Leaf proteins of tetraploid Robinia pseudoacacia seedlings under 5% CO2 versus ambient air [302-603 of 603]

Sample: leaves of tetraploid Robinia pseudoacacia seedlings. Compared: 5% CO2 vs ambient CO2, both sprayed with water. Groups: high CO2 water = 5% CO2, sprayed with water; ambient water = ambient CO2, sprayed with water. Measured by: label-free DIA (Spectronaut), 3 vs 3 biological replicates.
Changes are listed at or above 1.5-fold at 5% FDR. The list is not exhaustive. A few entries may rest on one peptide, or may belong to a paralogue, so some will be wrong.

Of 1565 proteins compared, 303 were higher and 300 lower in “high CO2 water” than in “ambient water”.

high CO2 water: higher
Id,Description,Matched species,Fold,Same direction in
SrGLU5,(1->3)-beta-glucan endohydrolase,Sesbania rostrata,2.2x,3/3
I3SZG4,Triosephosphate isomerase,Lotus japonicus,2.2x,3/3
I3SKJ5,Ribulose bisphosphate carboxylase/oxygenase activase AAA helical domain-containing protein,Lotus japonicus,2.2x,3/3
I3SVT5,DUF1279 domain-containing protein,Lotus japonicus,2.2x,3/3
I3SC04,Uncharacterized protein,Lotus japonicus,2.2x,3/3
I3SW99,Protein groES,Lotus japonicus,2.2x,3/3
I3SJK6,Receptor-interacting protein,Lotus japonicus,2.2x,3/3
I3S649,PaO domain-containing protein,Lotus japonicus,2.2x,3/3
I3SNA4,Usp domain-containing protein,Lotus japonicus,2.2x,2/2
I3ST18,Translation elongation factor EFG/EF2 domain-containing protein,Lotus japonicus,2.2x,3/3
I3SF89,Peptidase_M16_C domain-containing protein,Lotus japonicus,2.2x,3/3
I3S8V4,Protein-serine/threonine kinase,Lotus japonicus,2.1x,3/3
I3SNW6,Omp85 domain-containing protein,Lotus japonicus,2.1x,3/3
I3TA97,SWIB domain-containing protein,Lotus japonicus,2.1x,3/3
A0A1C7D4C3,"50S ribosomal protein L16, chloroplastic",Robinia pseudoacacia,2.1x,3/3
I3S074,L-ascorbate oxidase homolog,Lotus japonicus,2.1x,3/3
I3SZC8,glutathione transferase,Lotus japonicus,2.1x,3/3
I3S598,Uncharacterized protein,Lotus japonicus,2.1x,3/3
I3SKQ9,DUF953 domain-containing protein,Lotus japonicus,2.1x,3/3
Lj9,9/13-hydroperoxide lyase,Lotus japonicus,2x,3/3
GalLDH,"Mitochondrial L-galactono-1,4-lactone dehydrogenase",Lotus japonicus,2x,3/3
I3SBV2,Epimerase domain-containing protein,Lotus japonicus,2x,3/3
I3SWH4,Uncharacterized protein,Lotus japonicus,2x,3/3
I3SGM4,Alba domain-containing protein,Lotus japonicus,2x,3/3
I3S0R6,Thioredoxin domain-containing protein,Lotus japonicus,2x,3/3
I3SF17,Xylulose kinase,Lotus japonicus,2x,3/3
A0A1C7D3W4,"50S ribosomal protein L2, chloroplastic",Robinia pseudoacacia,2x,3/3
I3SY17,Serine hydroxymethyltransferase,Lotus japonicus,2x,3/3
I3S3Z5,Imidazole glycerol-phosphate synthase,Lotus japonicus,2x,3/3
I3SQ12,PALP domain-containing protein,Lotus japonicus,2x,3/3
A0A1C7D403,"30S ribosomal protein S15, chloroplastic",Robinia pseudoacacia,2x,3/3
I3STY8,Peptidyl-prolyl cis-trans isomerase,Lotus japonicus,2x,3/3
I3SGI6,Dirigent protein,Lotus japonicus,2x,3/3
I3T1V7,40S ribosomal protein S12,Lotus japonicus,2x,3/3
GGH,Geranylgeranyl reductase,Lotus japonicus,1.9x,3/3
I3SST8,Phosphopentokinase,Lotus japonicus,1.9x,3/3
I3SRP3,DUF3700 domain-containing protein,Lotus japonicus,1.9x,3/3
I3RZZ0,Expansin,Lotus japonicus,1.9x,3/3
I3SJA5,Uncharacterized protein,Lotus japonicus,1.9x,3/3
I3SUR0,Uncharacterized protein,Lotus japonicus,1.9x,3/3
I3SLN7,"50S ribosomal protein L5, chloroplastic",Lotus japonicus,1.9x,3/3
I3SAW7,Ribosomal protein L15,Lotus japonicus,1.9x,3/3
I3SCQ5,Calreticulin,Lotus japonicus,1.9x,3/3
I3S2I7,Pribosyltran_N domain-containing protein,Lotus japonicus,1.9x,3/3
I3ST14,S-(hydroxymethyl)glutathione dehydrogenase,Lotus japonicus,1.9x,3/3
I3S931,"Ribosome-recycling factor, chloroplastic",Lotus japonicus,1.9x,3/3
I3SZ76,Ribosomal protein L34Ae,Lotus japonicus,1.9x,3/3
I3T359,Cytochrome c domain-containing protein,Lotus japonicus,1.9x,3/3
I3SL77,DUF3067 domain-containing protein,Lotus japonicus,1.9x,3/3
I3SP58,Eukaryotic translation initiation factor 3 subunit K,Lotus japonicus,1.9x,3/3
I3SFL2,NADH dehydrogenase [ubiquinone] 1 alpha subcomplex subunit 1,Lotus japonicus,1.9x,3/3
I3SPY6,GST N-terminal domain-containing protein,Lotus japonicus,1.9x,3/3
O24330,Phosphoglycerate kinase,Robinia pseudoacacia,1.9x,3/3
I3S340,Ribosomal protein L29,Lotus japonicus,1.9x,3/3
I3SE84,TPT domain-containing protein,Lotus japonicus,1.9x,3/3
I3STG5,Low-density receptor-like protein,Lotus japonicus,1.9x,3/3
I3SZY3,Translin,Lotus japonicus,1.9x,3/3
I3S3D3,Nucleoside diphosphate kinase,Lotus japonicus,1.9x,3/3
I3SK82,"Thylakoid lumenal protein TL20.3, chloroplastic",Lotus japonicus,1.9x,3/3
I3SUT5,Triosephosphate isomerase,Lotus japonicus,1.9x,3/3
I3S9K7,ARD,Lotus japonicus,1.9x,3/3
I3S4G1,Gamma-glutamyl transferase,Lotus japonicus,1.9x,3/3
rps19,Small ribosomal subunit protein uS19c,Lotus japonicus,1.9x,3/3
I3SKF4,Methyltransf_11 domain-containing protein,Lotus japonicus,1.9x,3/3
I3T759,phosphoglycolate phosphatase,Lotus japonicus,1.8x,3/3
I3SL66,Proteasome subunit beta,Lotus japonicus,1.8x,3/3
I3SUU7,Fructose-bisphosphate aldolase,Lotus japonicus,1.8x,3/3
I3SYY0,Inositol oxygenase,Lotus japonicus,1.8x,3/3
I3T832,Peroxidase,Lotus japonicus,1.8x,3/3
I3S009,Prohibitin,Lotus japonicus,1.8x,3/3
I3SGZ6,Uncharacterized protein,Lotus japonicus,1.8x,3/3
I3SWA4,Uncharacterized protein,Lotus japonicus,1.8x,3/3
I3S932,Large ribosomal subunit protein uL11c,Lotus japonicus,1.8x,3/3
I3SPQ8,AMP-binding domain-containing protein,Lotus japonicus,1.8x,3/3
I3S759,Uncharacterized protein,Lotus japonicus,1.8x,3/3
I3T709,Uncharacterized protein,Lotus japonicus,1.8x,3/3
I3SZ65,G6PD_C domain-containing protein,Lotus japonicus,1.8x,3/3
I3T4N1,NIR_SIR domain-containing protein,Lotus japonicus,1.8x,3/3
I3SNB9,Uncharacterized protein,Lotus japonicus,1.8x,3/3
A0A291NHM8,TT8,Lotus sessilifolius,1.8x,3/3
I3T3C1,ATPase_AAA_core domain-containing protein,Lotus japonicus,1.8x,3/3
I3SDW4,Fructose-bisphosphate aldolase,Lotus japonicus,1.8x,3/3
I3S4G0,"Ferredoxin-thioredoxin reductase catalytic chain, chloroplastic",Lotus japonicus,1.8x,3/3
I3T1A8,Gfo/Idh/MocA-like oxidoreductase N-terminal domain-containing protein,Lotus japonicus,1.8x,3/3
I3S1G0,Thioredoxin domain-containing protein,Lotus japonicus,1.8x,3/3
I3S1P0,H15 domain-containing protein,Lotus japonicus,1.8x,3/3
I3S326,Large ribosomal subunit protein bL27c,Lotus japonicus,1.8x,3/3
pepc,Phosphoenolpyruvate carboxylase,Sesbania rostrata,1.8x,3/3
I3S2W3,acetyl-CoA C-acyltransferase,Lotus japonicus,1.8x,3/3
I3SRQ3,Acetylornithine transaminase,Lotus japonicus,1.8x,3/3
I3S5U5,Aldedh domain-containing protein,Lotus japonicus,1.8x,3/3
I3SF11,ThiC-associated domain-containing protein,Lotus japonicus,1.7x,3/3
I3SCT7,Magnesium-protoporphyrin IX monomethyl ester (oxidative) cyclase,Lotus japonicus,1.7x,3/3
I3S754,B box-type domain-containing protein,Lotus japonicus,1.7x,3/3
I3SG33,UspA domain-containing protein,Lotus japonicus,1.7x,3/3
I3SE83,50S ribosomal protein L31,Lotus japonicus,1.7x,3/3
I3S3L6,Adenine phosphoribosyltransferase,Lotus japonicus,1.7x,3/3
I3SK86,RRM domain-containing protein,Lotus japonicus,1.7x,3/3
I3SFQ7,"50S ribosomal protein L21, chloroplastic",Lotus japonicus,1.7x,3/3
I3SUR2,Glutaminase,Lotus japonicus,1.7x,3/3
I3SXH3,"2-C-methyl-D-erythritol 2,4-cyclodiphosphate synthase",Lotus japonicus,1.7x,3/3
I3SXX9,LisH domain-containing protein,Lotus japonicus,1.7x,3/3
I3S146,Thioredoxin domain-containing protein,Lotus japonicus,1.7x,3/3
A0A1C7D3X3,"30S ribosomal protein S8, chloroplastic",Robinia pseudoacacia,1.7x,3/3
I3SSA5,Uncharacterized protein,Lotus japonicus,1.7x,3/3
I3TAA8,Lipoxygenase domain-containing protein,Lotus japonicus,1.7x,3/3
inv1,Alkaline/neutral invertase,Lotus japonicus,1.7x,3/3
I3SLY6,RRM domain-containing protein,Lotus japonicus,1.6x,3/3
I3S258,VOC domain-containing protein,Lotus japonicus,1.6x,3/3
I3S6Q9,Pentose-5-phosphate 3-epimerase,Lotus japonicus,1.6x,3/3
I3SG38,"carotenoid 9,10-dioxygenase",Lotus japonicus,1.6x,3/3
I3SDM8,Nucleoid-associated protein YbaB/EbfC family,Lotus japonicus,1.6x,3/3
rpoA,DNA-directed RNA polymerase subunit alpha,Robinia pseudoacacia,1.6x,3/3
rps14,"30S ribosomal protein S14, chloroplastic",Robinia pseudoacacia,1.6x,3/3
I3T7Y6,Mitochondrial 28S ribosomal protein S34,Lotus japonicus,1.6x,3/3
accD,"Acetyl-coenzyme A carboxylase carboxyl transferase subunit beta, chloroplastic",Robinia pseudoacacia,1.6x,3/3
I3SPV6,Protein groES,Lotus japonicus,1.6x,3/3
I3S9T1,Gp_dh_N domain-containing protein,Lotus japonicus,1.6x,3/3
LjPEPC1,Phosphoenolpyruvate carboxylase,Lotus japonicus,1.6x,3/3
cat1,Catalase,Lotus japonicus,1.6x,3/3
I3S257,Thioredoxin domain-containing protein,Lotus japonicus,1.6x,3/3
I3S358,(S)-2-hydroxy-acid oxidase,Lotus japonicus,1.6x,3/3
I3SKJ2,"Alpha-1,4 glucan phosphorylase",Lotus japonicus,1.6x,3/3
I3TA09,Uncharacterized protein,Lotus japonicus,1.6x,3/3
I3SH23,Acetyltransferase component of pyruvate dehydrogenase complex,Lotus japonicus,1.6x,3/3
I3SJL6,Inhibitor I9 domain-containing protein,Lotus japonicus,1.6x,3/3
sodB,Superoxide dismutase,Lotus japonicus,1.6x,3/3
I3T213,RNA_pol_L_2 domain-containing protein,Lotus japonicus,1.6x,3/3
I3SG74,Ribosomal_S7 domain-containing protein,Lotus japonicus,1.6x,3/3
I3SA79,Peroxidase,Lotus japonicus,1.6x,3/3
I3SEG7,Bet_v_1 domain-containing protein,Lotus japonicus,1.6x,3/3
I3S3Z8,Large ribosomal subunit protein uL18c,Lotus japonicus,1.6x,3/3
I3SYV6,Glucose-6-phosphate 1-epimerase,Lotus japonicus,1.6x,3/3
Q05JY3,NmrA domain-containing protein,Lotus japonicus,1.6x,3/3
rps2,"30S ribosomal protein S2, chloroplastic",Robinia pseudoacacia,1.6x,3/3
atpI,"ATP synthase subunit a, chloroplastic",Lotus japonicus,1.6x,3/3
I3T7Y8,NADP-dependent oxidoreductase domain-containing protein,Lotus japonicus,1.6x,3/3
Q58ZE9,Elongation factor 1-alpha,Lotus corniculatus,1.6x,3/3
I3SS10,Nucleoside diphosphate kinase,Lotus japonicus,1.5x,3/3
I3SMB4,Peroxidase,Lotus japonicus,1.5x,3/3
I3SNP5,Nucleoside diphosphate kinase,Lotus japonicus,1.5x,3/3
I3STM5,zf-Tim10_DDP domain-containing protein,Lotus japonicus,1.5x,3/3
I3ST02,PspA/IM30 family protein,Lotus japonicus,1.5x,3/3
I3SL62,Dihydroxy-acid/6-phosphogluconate dehydratase C-terminal domain-containing protein,Lotus japonicus,1.5x,3/3
I3S9D3,Histidine--tRNA ligase,Lotus japonicus,1.5x,3/3
I3SUY0,Uncharacterized protein,Lotus japonicus,1.5x,3/3
I3S7A3,UBC core domain-containing protein,Lotus japonicus,1.5x,3/3
I3T314,Epimerase domain-containing protein,Lotus japonicus,1.5x,3/3
PTR3,Pterocarpan reductase,Lotus japonicus,1.5x,3/3

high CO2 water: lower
Gene or accession,Name,Organism,Fold,Same direction in
psbB,Photosystem II CP47 reaction center protein,Robinia pseudoacacia,2.1x,3/3
I3SCM4,WD_REPEATS_REGION domain-containing protein,Lotus japonicus,2.1x,3/3
petB,Cytochrome b6,Robinia pseudoacacia,2.1x,3/3
I3T4F6,Water stress and hypersensitive response domain-containing protein,Lotus japonicus,2.1x,3/3
A0A0U2BZJ5,Aquaporin PIP13,Robinia pseudoacacia,2.1x,3/3
I3SK85,Glutathione peroxidase,Lotus japonicus,2.1x,3/3
I3SY35,COP9 signalosome complex subunit 8,Lotus japonicus,2.1x,3/3
I3SUC1,VAMP-like protein YKT61,Lotus japonicus,2.1x,3/3
I3SKS5,Alba domain-containing protein,Lotus japonicus,2.1x,3/3
I3S6G7,protein-L-isoaspartate(D-aspartate) O-methyltransferase,Lotus japonicus,2.1x,3/3
I3S6S3,Endosulphine,Lotus japonicus,2.1x,3/3
I3SZ70,PsbP domain-containing protein,Lotus japonicus,2.1x,3/3
I3S2M8,MSP domain-containing protein,Lotus japonicus,2.1x,3/3
I3S6K8,MPN domain-containing protein,Lotus japonicus,2.1x,3/3
I3SNP6,Uncharacterized protein,Lotus japonicus,2.1x,3/3
GS2,Glutamate--ammonia ligase,Securigera parviflora,2.1x,3/3
Q40204,RAB1D,Lotus japonicus,2.1x,3/3
I3SPS5,LRRNT_2 domain-containing protein,Lotus japonicus,2.1x,3/3
petA,Cytochrome f,Robinia pseudoacacia,2.1x,3/3
I3SMJ4,Rhodanese domain-containing protein,Lotus japonicus,2x,3/3
I3S1Q2,Oxidored_FMN domain-containing protein,Lotus japonicus,2x,3/3
I3S8Z9,ADP-ribosylation factor 1,Lotus japonicus,2x,3/3
I3S3C3,Cytochrome b5 heme-binding domain-containing protein,Lotus japonicus,2x,3/3
I3SNC2,Calcineurin B-like protein,Lotus japonicus,2x,3/3
I3SGQ8,Protein RER1,Lotus japonicus,2x,3/3
I3T2S9,AB hydrolase-1 domain-containing protein,Lotus japonicus,2x,3/3
I3SMA8,Adenylate kinase,Lotus japonicus,2x,3/3
I3TA87,Uncharacterized protein,Lotus japonicus,2x,3/3
I3S289,Small nuclear ribonucleoprotein G,Lotus japonicus,2x,3/3
I3SI06,14_3_3 domain-containing protein,Lotus japonicus,2x,3/3
I3SU60,ADP-ribosylation factor,Lotus japonicus,2x,3/3
I3TAJ2,Lipocln_cytosolic_FA-bd_dom domain-containing protein,Lotus japonicus,2x,3/3
I3T3A7,Uncharacterized protein,Lotus japonicus,2x,3/3
I3S3D5,PDZ domain-containing protein,Lotus japonicus,2x,3/3
I3SAX6,Thioredoxin domain-containing protein,Lotus japonicus,2x,3/3
I3SYB8,TPM_phosphatase domain-containing protein,Lotus japonicus,2x,3/3
I3T268,DEK-C domain-containing protein,Lotus japonicus,1.9x,3/3
I3S685,Aldo_ket_red domain-containing protein,Lotus japonicus,1.9x,3/3
I3S322,PsbP domain-containing protein,Lotus japonicus,1.9x,3/3
I3S1G9,Acyl-CoA_dh_1 domain-containing protein,Lotus japonicus,1.9x,3/3
I3S3I9,E1_dh domain-containing protein,Lotus japonicus,1.9x,3/3
psbA,Photosystem II protein D1,Lotus japonicus,1.9x,3/3
THI1,"Thiamine thiazole synthase, chloroplastic",Lotus japonicus,1.9x,3/3
I3T1Y7,M20_dimer domain-containing protein,Lotus japonicus,1.9x,2/2
I3TAC8,Photosystem I reaction center subunit VI,Lotus japonicus,1.9x,3/3
cob,Cytochrome b,Lotus japonicus,1.9x,3/3
I3SG51,TCTP domain-containing protein,Lotus japonicus,1.9x,3/3
I3T558,ArsA_ATPase domain-containing protein,Lotus japonicus,1.9x,3/3
I3S6N5,CUE domain-containing protein,Lotus japonicus,1.9x,3/3
I3SFN4,Chorismate synthase,Lotus japonicus,1.9x,3/3
I3SK02,Pyruvate kinase,Lotus japonicus,1.9x,3/3
I3SIK6,Longin domain-containing protein,Lotus japonicus,1.9x,3/3
I3S4F4,glutathione transferase,Lotus japonicus,1.9x,3/3
I3RZZ4,Photosystem II reaction center Psb28 protein,Lotus japonicus,1.9x,3/3
I3S4E0,GLTP domain-containing protein,Lotus japonicus,1.9x,3/3
I3SDC1,Heat shock protein 70kD,Lotus japonicus,1.9x,3/3
I3SSM7,"Thylakoid lumenal 15 kDa protein 1, chloroplastic",Lotus japonicus,1.9x,3/3
I3SQK0,Bet_v_1 domain-containing protein,Lotus japonicus,1.9x,3/3
I3T1M8,Uncoupling protein,Lotus japonicus,1.9x,3/3
I3T7N3,ADP-ribosylation factor,Lotus japonicus,1.9x,3/3
I3SMT5,Superoxide dismutase,Lotus japonicus,1.9x,3/3
rab8B,RAB8B,Lotus japonicus,1.9x,3/3
I3S7G3,Signal recognition particle receptor subunit beta,Lotus japonicus,1.8x,3/3
I3STB2,"Photosystem I reaction center subunit II, chloroplastic",Lotus japonicus,1.8x,3/3
I3SEB3,Allene-oxide cyclase,Lotus japonicus,1.8x,3/3
I3SGY5,AP complex subunit sigma,Lotus japonicus,1.8x,3/3
I3T4E6,Ubiquitin thioesterase OTU1,Lotus japonicus,1.8x,3/3
ndhI,"NAD(P)H-quinone oxidoreductase subunit I, chloroplastic",Robinia pseudoacacia,1.8x,3/3
I3SGH8,Uncharacterized protein,Lotus japonicus,1.8x,3/3
I3T0C7,Aquaporin,Lotus japonicus,1.8x,3/3
I3S8D7,PDZ domain-containing protein,Lotus japonicus,1.8x,3/3
OPR,12-oxophytodienoate reductase,Lotus japonicus,1.8x,3/3
I3SJS5,PsbP domain-containing protein,Lotus japonicus,1.8x,3/3
U6BMS7,Ribulose bisphosphate carboxylase large chain,Hippocrepis comosa,1.8x,3/3
I3S201,NAD(P)H dehydrogenase (quinone),Lotus japonicus,1.8x,3/3
A0A510B1P5,WRKY transcription factor,Robinia pseudoacacia,1.8x,3/3
rab5B,RAB5B,Lotus japonicus,1.8x,3/3
I3S6L2,AP complex subunit sigma,Lotus japonicus,1.8x,3/3
I3SU68,K Homology domain-containing protein,Lotus japonicus,1.8x,3/3
ycf4,Photosystem I assembly protein Ycf4,Robinia pseudoacacia,1.8x,3/3
D7UPM8,WD40 repeat nucleoporin similar to SEH1,Lotus japonicus,1.8x,3/3
I3T4B2,Uncharacterized protein,Lotus japonicus,1.8x,3/3
I3T6Q9,NAD(P)H dehydrogenase (quinone),Lotus japonicus,1.8x,3/3
I3SRG7,Maf-like protein,Lotus japonicus,1.8x,3/3
I3SXS5,Ras-related protein RABH1b,Lotus japonicus,1.8x,3/3
I3S764,Ribosomal_L18_c domain-containing protein,Lotus japonicus,1.8x,3/3
I3S7K2,Adenine phosphoribosyltransferase,Lotus japonicus,1.8x,3/3
I3S1F2,WHy domain-containing protein,Lotus japonicus,1.8x,3/3
RAB11A,Ras-related protein Rab11A,Lotus japonicus,1.8x,3/3
I3SAW1,Malic_M domain-containing protein,Lotus japonicus,1.7x,3/3
I3SDS8,Translocon-associated protein subunit beta,Lotus japonicus,1.7x,3/3
I3SGN2,Small nuclear ribonucleoprotein Sm D3,Lotus japonicus,1.7x,3/3
I3S8Q7,NADH-ubiquinone reductase complex 1 MLRQ subunit,Lotus japonicus,1.7x,3/3
I3SZH0,PLAT domain-containing protein,Lotus japonicus,1.7x,3/3
I3SC31,Malic_M domain-containing protein,Lotus japonicus,1.7x,3/3
psaB,Photosystem I P700 chlorophyll a apoprotein A2,Lotus japonicus,1.7x,3/3
A0A1C7D4C6,Photosystem I P700 chlorophyll a apoprotein A1,Robinia pseudoacacia,1.7x,3/3
I3RZI5,Proteasome assembly chaperone 2,Lotus japonicus,1.7x,3/3
I3S6S6,t-SNARE coiled-coil homology domain-containing protein,Lotus japonicus,1.7x,3/3
I3S6J0,Annexin,Lotus japonicus,1.7x,3/3
I3S9G7,Uncharacterized protein,Lotus japonicus,1.7x,3/3
I3SEY4,ATP citrate synthase,Lotus japonicus,1.7x,3/3
I3SLY0,CN hydrolase domain-containing protein,Lotus japonicus,1.7x,3/3
I3T1A3,AP complex subunit sigma,Lotus japonicus,1.7x,3/3
I3STP2,Phosphoglycerate mutase-like protein AT74H,Lotus japonicus,1.7x,3/3
I3SZE9,EF-hand domain-containing protein,Lotus japonicus,1.7x,3/3
I3T6D5,ADP/ATP translocase,Lotus japonicus,1.7x,3/3
I3S4Z1,PHB domain-containing protein,Lotus japonicus,1.7x,3/3
I3S940,Lipocln_cytosolic_FA-bd_dom domain-containing protein,Lotus japonicus,1.7x,3/3
I3S513,"7,8-dihydroneopterin aldolase",Lotus japonicus,1.7x,3/3
I3SSW1,Uncharacterized protein,Lotus japonicus,1.7x,3/3
I3SKI2,Uncharacterized protein,Lotus japonicus,1.7x,3/3
I3SHN1,Uncharacterized protein,Lotus japonicus,1.7x,3/3
I3T7A2,AB hydrolase-1 domain-containing protein,Lotus japonicus,1.7x,3/3
I3SRU8,Cytochrome b-c1 complex subunit 7,Lotus japonicus,1.7x,3/3
I3SK83,arginase,Lotus japonicus,1.6x,3/3
I3SZ07,Histone H2A,Lotus japonicus,1.6x,3/3
I3SJZ8,Peptidylprolyl isomerase,Lotus japonicus,1.6x,3/3
Lj13HPL,13-hydroperoxide lyase,Lotus japonicus,1.6x,3/3
G8D4Y1,Ribulose bisphosphate carboxylase large chain,Lotus corniculatus,1.6x,3/3
I3S4K5,Sep15_SelM domain-containing protein,Lotus japonicus,1.6x,3/3
I3SAX8,"Cytochrome b-c1 complex subunit Rieske, mitochondrial",Lotus japonicus,1.6x,3/3
I3SIF1,50S ribosomal protein L34,Lotus japonicus,1.6x,3/3
I3RZV2,Thioredoxin domain-containing protein,Lotus japonicus,1.6x,3/3
I3T2A9,Uncharacterized protein,Lotus japonicus,1.6x,3/3
I3T4F8,Uncharacterized protein,Lotus japonicus,1.6x,3/3
I3SYT9,Patatin,Lotus japonicus,1.6x,3/3
I3RZ73,Plastoquinol--plastocyanin reductase,Lotus japonicus,1.6x,3/3
I3S9W8,Aldo_ket_red domain-containing protein,Lotus japonicus,1.6x,3/3
I3SPY4,Protein kinase domain-containing protein,Lotus japonicus,1.6x,3/3
I3T8Y7,MSP domain-containing protein,Lotus japonicus,1.6x,3/3
I3SR52,Pectinesterase,Lotus japonicus,1.6x,3/3
I3T796,Cytochrome c oxidase subunit 5C,Lotus japonicus,1.6x,3/3
I3SXJ1,Alpha-galactosidase,Lotus japonicus,1.6x,3/3
I3S1R6,small monomeric GTPase,Lotus japonicus,1.6x,3/3
I3S6W2,Histone H2A,Lotus japonicus,1.6x,3/3
I3SRL0,Peptidyl-prolyl cis-trans isomerase,Lotus japonicus,1.6x,3/3
I3SYN6,Aminotran_1_2 domain-containing protein,Lotus japonicus,1.6x,3/3
I3SS23,Protein SGT1 homolog,Lotus japonicus,1.6x,3/3
I3S389,PKS_ER domain-containing protein,Lotus japonicus,1.5x,3/3
Q42372,Bark agglutinin I polypeptide B,Robinia pseudoacacia,1.5x,3/3
Q40213,Ras-related protein Rab7,Lotus japonicus,1.5x,3/3
I3S4J9,4-hydroxy-3-methylbut-2-enyl diphosphate reductase,Lotus japonicus,1.5x,3/3
I3SHJ2,Uncharacterized protein,Lotus japonicus,1.5x,3/3
I3T846,Ribosomal protein L22e,Lotus japonicus,1.5x,3/3
A0A6H0EHP1,Photosystem II CP43 reaction center protein,Sesbania grandiflora,1.5x,3/3
I3SAJ9,DLH domain-containing protein,Lotus japonicus,1.5x,3/3
I3SCF1,Pept_C1 domain-containing protein,Lotus japonicus,1.5x,3/3
I3SYV8,PHB domain-containing protein,Lotus japonicus,1.5x,3/3
Q05JX9,NmrA domain-containing protein,Lotus japonicus,1.5x,3/3
I3SBM4,Uncharacterized protein,Lotus japonicus,1.5x,3/3
I3SAY8,Thioredoxin domain-containing protein,Lotus japonicus,1.5x,3/3
I3STP1,S-methyl-5-thioribose kinase,Lotus japonicus,1.5x,3/3